## rps27 – 40S ribosomal protein S27, Xenopus tropicalis

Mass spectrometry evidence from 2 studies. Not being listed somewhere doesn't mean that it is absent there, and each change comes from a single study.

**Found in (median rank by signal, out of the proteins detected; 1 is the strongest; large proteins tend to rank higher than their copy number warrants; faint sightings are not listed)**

* toe tip with claw | #680 of 2100 (1 study)
* toe tip | #790 of 2300 (1 study)
* back skin | #810 of 2100 (1 study)
* embryo | #800 of 1900 (1 study)